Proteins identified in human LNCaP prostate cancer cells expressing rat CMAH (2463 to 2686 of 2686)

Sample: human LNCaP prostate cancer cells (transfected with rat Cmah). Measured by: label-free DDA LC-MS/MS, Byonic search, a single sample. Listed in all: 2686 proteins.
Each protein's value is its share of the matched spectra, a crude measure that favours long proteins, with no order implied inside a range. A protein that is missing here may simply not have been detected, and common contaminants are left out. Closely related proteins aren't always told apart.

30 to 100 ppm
Putative protein-lysine deacylase ABHD14B (ABHD14B)
Acyl-coenzyme A thioesterase 8 (ACOT8)
Lysophosphatidic acid phosphatase type 6 (ACP6)
Actin-related protein 10 (ACTR10)
Double-stranded RNA-specific editase 1 (ADARB1)
ADP-ribosylhydrolase ARH3 (ADPRS)
Adenylosuccinate synthetase isozyme 2 (ADSS2)
1-acyl-sn-glycerol-3-phosphate acyltransferase alpha (AGPAT1)
A-kinase anchor protein 17A (AKAP17A)
Chitobiosyldiphosphodolichol beta-mannosyltransferase (ALG1)
UDP-N-acetylglucosamine transferase subunit ALG13 (ALG13)
DCC-interacting protein 13-alpha (APPL1)
DCC-interacting protein 13-beta (APPL2)
ADP-ribosylation factor-like protein 6-interacting protein 1 (ARL6IP1)
Actin-related protein 2/3 complex subunit 3 (ARPC3)
Actin-related protein 2/3 complex subunit 5 (ARPC5)
V-type proton ATPase subunit D (ATP6V1D)
Ataxin-2-like protein (ATXN2L)
Galactosylgalactosylxylosylprotein 3-beta-glucuronosyltransferase 3 (B3GAT3)
Beta-1,4-galactosyltransferase 1 (B4GALT1)
Biliverdin reductase A (BLVRA)
BLOC-1-related complex subunit 6 (BORCS6)
Guided entry of tail-anchored proteins factor CAMLG (CAMLG)
Peripheral plasma membrane protein CASK (CASK)
Coiled-coil and C2 domain-containing protein 1A (CC2D1A)
Chromodomain Y-like protein (CDYL)
MICOS complex subunit MIC25 (CHCHD6)
Protein cholesin (CHLSN)
Charged multivesicular body protein 4b (CHMP4B)
Calcineurin B homologous protein 1 (CHP1)
Calcium and integrin-binding protein 1 (CIB1)
Ceroid-lipofuscinosis neuronal protein 6 (CLN6)
CCHC-type zinc finger nucleic acid binding protein (CNBP)
Protein canopy homolog 3 (CNPY3)
Cytochrome c oxidase assembly factor 6 homolog (COA6)
Conserved oligomeric Golgi complex subunit 1 (COG1)
Cytochrome c oxidase assembly protein COX11, mitochondrial (COX11)
Cytochrome c oxidase subunit 7A2-like, mitochondrial (COX7A2L)
Crooked neck-like protein 1 (CRNKL1)
Tyrosine-protein kinase CSK (CSK)
C-terminal-binding protein 2 (CTBP2)
CTP synthase 2 (CTPS2)
Procathepsin L (CTSL)
Cullin-5 (CUL5)
Spliceosome-associated protein CWC15 homolog (CWC15)
CYFIP-related Rac1 interactor B (CYRIB)
Acyl-CoA-binding protein (DBI)
Dynactin subunit 4 (DCTN4)
dCTP pyrophosphatase 1 (DCTPP1)
ATP-dependent RNA helicase DDX19B (DDX19B)
ATP-dependent RNA helicase DDX39A (DDX39A)
Probable ATP-dependent RNA helicase DDX56 (DDX56)
Diacylglycerol O-acyltransferase 1 (DGAT1)
Pre-mRNA-splicing factor ATP-dependent RNA helicase DHX16 (DHX16)
DnaJ homolog subfamily B member 1 (DNAJB1)
DnaJ homolog subfamily C member 10 (DNAJC10)
Deoxynucleotidyltransferase terminal-interacting protein 2 (DNTTIP2)
Cytoplasmic dynein 1 light intermediate chain 1 (DYNC1LI1)
Dynein light chain Tctex-type 1 (DYNLT1)
Receptor-binding cancer antigen expressed on SiSo cells (EBAG9)
Engulfment and cell motility protein 3 (ELMO3)
Persulfide dioxygenase ETHE1, mitochondrial (ETHE1)
Exosome complex component RRP4 (EXOSC2)
Exosome complex component RRP40 (EXOSC3)
Exosome complex component MTR3 (EXOSC6)
Protein FAM83H (FAM83H)
F-box only protein 28 (FBXO28)
Peptidyl-prolyl cis-trans isomerase FKBP11 (FKBP11)
Focadhesin (FOCAD)
Frataxin, mitochondrial (FXN)
Ganglioside-induced differentiation-associated protein 1 (GDAP1)
Golgi to ER traffic protein 4 homolog (GET4)
ADP-ribosylation factor-binding protein GGA1 (GGA1)
Ganglioside GM2 activator (GM2A)
Glia maturation factor beta (GMFB)
Mannose-1-phosphate guanylyltransferase regulatory subunit alpha (GMPPA)
Protein GOLM2 (GOLM2)
Golgi phosphoprotein 3 (GOLPH3)
Golgi reassembly-stacking protein 2 (GORASP2)
G protein-coupled receptor kinase 3 (GRK3)
Transcription initiation factor IIE subunit beta (GTF2E2)
PTB domain-containing engulfment adapter protein 1 (GULP1)
Glycogen [starch] synthase, muscle (GYS1)
Haloacid dehalogenase-like hydrolase domain-containing protein 2 (HDHD2)
Isoamyl acetate-hydrolyzing esterase 1 homolog (IAH1)
Insulin-like growth factor-binding protein 2 (IGFBP2)
Immunoglobulin lambda-like polypeptide 5 (IGLL5)
Integrator complex subunit 11 (INTS11)
Integrator complex subunit 9 (INTS9)
Iron-sulfur cluster assembly 2 homolog, mitochondrial (ISCA2)
Iron-sulfur cluster assembly enzyme ISCU (ISCU)
Isochorismatase domain-containing protein 1 (ISOC1)
Histone acetyltransferase KAT7 (KAT7)
Kinase D-interacting substrate of 220 kDa (KIDINS220)
KIF-binding protein (KIFBP)
Lysine-rich nucleolar protein 1 (KNOP1)
La-related protein 7 (LARP7)
Galectin-3-binding protein (LGALS3BP)
Lysosomal acid lipase/cholesteryl ester hydrolase (LIPA)
VIP36-like protein (LMAN2L)
G-protein coupled receptor-associated protein LMBRD2 (LMBRD2)
Lipase maturation factor 2 (LMF2)
Leukotriene A-4 hydrolase (LTA4H)
Cell growth-regulating nucleolar protein (LYAR)
Mitotic spindle assembly checkpoint protein MAD1 (MAD1L1)
Mannosyl-oligosaccharide 1,2-alpha-mannosidase IB (MAN1A2)
Alpha-mannosidase 2 (MAN2A1)
Dual specificity mitogen-activated protein kinase kinase 3 (MAP2K3)
Ensconsin (MAP7)
Chromatin modification-related protein MEAF6 (MEAF6)
12S rRNA N(4)-cytidine methyltransferase METTL15 (METTL15)
[F-actin]-monooxygenase MICAL1 (MICAL1)
Protein MIX23 (MIX23)
Myeloid leukemia factor 2 (MLF2)
Adenylyltransferase and sulfurtransferase MOCS3 (MOCS3)
U3 small nucleolar ribonucleoprotein protein MPP10 (MPHOSPH10)
Small ribosomal subunit protein uS14m (MRPS14)
Small ribosomal subunit protein uS3m (MRPS24)
NADH-ubiquinone oxidoreductase chain 4 (MT-ND4)
S-methyl-5'-thioadenosine phosphorylase (MTAP)
Transcription termination factor 4, mitochondrial (MTERF4)
Mitochondrial ribosome-associated GTPase 1 (MTG1)
5-taurinomethyluridine-[tRNA] synthase subunit MTO1, mitochondrial (MTO1)
Gamma-soluble NSF attachment protein (NAPG)
Protein NCBP2AS2 (NCBP2AS2)
Protein NDRG2 (NDRG2)
Acyl carrier protein, mitochondrial (NDUFAB1)
Serine/threonine-protein kinase Nek9 (NEK9)
NIF3-like protein 1 (NIF3L1)
Polynucleotide 5'-hydroxyl-kinase NOL9 (NOL9)
Nuclear ubiquitous casein and cyclin-dependent kinase substrate 1 (NUCKS1)
Tudor-interacting repair regulator protein (NUDT16L1)
Bis(5'-nucleosyl)-tetraphosphatase [asymmetrical] (NUDT2)
Nuclear transport factor 2 (NUTF2)
5-oxoprolinase (OPLAH)
Platelet-activating factor acetylhydrolase IB subunit beta (PAFAH1B1)
PAX3- and PAX7-binding protein 1 (PAXBP1)
Protein PAXX (PAXX)
[Pyruvate dehydrogenase (acetyl-transferring)] kinase isozyme 3, mitochondrial (PDK3)
Astrocytic phosphoprotein PEA-15 (PEA15)
Peflin (PEF1)
Prefoldin subunit 6 (PFDN6)
Polyhomeotic-like protein 3 (PHC3)
Peptidyl-prolyl cis-trans isomerase NIMA-interacting 1 (PIN1)
Serine/threonine-protein kinase N2 (PKN2)
Phosphomannomutase 2 (PMM2)
RNA-binding protein PNO1 (PNO1)
Protein O-mannose kinase (POMK)
Peptidyl-prolyl cis-trans isomerase E (PPIE)
Serine/threonine-protein phosphatase PP1-alpha catalytic subunit (PPP1CA)
Serine/threonine-protein phosphatase PP1-gamma catalytic subunit (PPP1CC)
Proteasome inhibitor PI31 subunit (PSMF1)
Proteasome assembly chaperone 1 (PSMG1)
Ras-related protein Rab-2B (RAB2B)
Ras-related protein Rab-35 (RAB35)
Ras-related protein Rab-5B (RAB5B)
Rab-like protein 3 (RABL3)
Probable arginine--tRNA ligase, mitochondrial (RARS2)
Retinoblastoma-binding protein 5 (RBBP5)
RCC1-like G exchanging factor-like protein (RCC1L)
Replication factor C subunit 2 (RFC2)
Ribonuclease inhibitor (RNH1)
Large ribosomal subunit protein eL42 (RPL36A)
Small ribosomal subunit protein eS27 (RPS27)
Small ribosomal subunit protein eS28 (RPS28)
Ribosomal RNA-processing protein 7 homolog A (RRP7A)
Small COPII coat GTPase SAR1B (SAR1B)
SAP domain-containing ribonucleoprotein (SARNP)
Succinate dehydrogenase cytochrome b560 subunit, mitochondrial (SDHC)
Serine dehydratase-like (SDSL)
Protein adenylyltransferase SelO, mitochondrial (SELENOO)
Sideroflexin-5 (SFXN5)
Adapter SH3BGRL (SH3BGRL)
Endophilin-B2 (SH3GLB2)
Solute carrier family 12 member 9 (SLC12A9)
Solute carrier family 25 member 35 (SLC25A35)
Solute carrier family 35 member E1 (SLC35E1)
Small nuclear ribonucleoprotein Sm D3 (SNRPD3)
Sorting nexin-4 (SNX4)
C-Jun-amino-terminal kinase-interacting protein 4 (SPAG9)
Signal peptidase complex subunit 1 (SPCS1)
Protein spinster homolog 1 (SPNS1)
E3 ubiquitin-protein ligase CHIP (STUB1)
Syntaxin-16 (STX16)
Syntaxin-4 (STX4)
Syntaxin-6 (STX6)
Surfeit locus protein 1 (SURF1)
Transmembrane anterior posterior transformation protein 1 homolog (TAPT1)
TATA box-binding protein-like 1 (TBPL1)
Testin (TES)
Tuftelin-interacting protein 11 (TFIP11)
Trans-Golgi network integral membrane protein 2 (TGOLN2)
Tight junction protein 2 (TJP2)
Transmembrane protein 115 (TMEM115)
Complex I assembly factor TMEM126B, mitochondrial (TMEM126B)
Transmembrane protein 168 (TMEM168)
Transmembrane protease serine 2 (TMPRSS2)
Thioredoxin-related transmembrane protein 4 (TMX4)
Toll-interacting protein (TOLLIP)
TOX high mobility group box family member 3 (TOX3)
Tumor protein D53 (TPD52L1)
Thyroid receptor-interacting protein 11 (TRIP11)
Multifunctional methyltransferase subunit TRM112-like protein (TRMT112)
Twinfilin-1 (TWF1)
Thioredoxin domain-containing protein 12 (TXNDC12)
Thioredoxin domain-containing protein 17 (TXNDC17)
Thioredoxin-like protein 4A (TXNL4A)
Thymidine phosphorylase (TYMP)
Ubiquilin-4 (UBQLN4)
UBX domain-containing protein 1 (UBXN1)
Ubiquitin-fold modifier 1 (UFM1)
Uridine 5'-monophosphate synthase (UMPS)
Uracil-DNA glycosylase (UNG)
Cytochrome b-c1 complex subunit 6, mitochondrial (UQCRH)
Vesicle-associated membrane protein 3 (VAMP3)
Vesicle-associated membrane protein 7 (VAMP7)
Protein virilizer homolog (VIRMA)
Vacuolar protein sorting-associated protein 28 homolog (VPS28)
Vacuolar protein sorting-associated protein 29 (VPS29)
Xaa-Pro aminopeptidase 1 (XPNPEP1)
Protein YIF1A (YIF1A)
Protein YIF1B (YIF1B)
Synaptobrevin homolog YKT6 (YKT6)
Zinc finger protein 579 (ZNF579)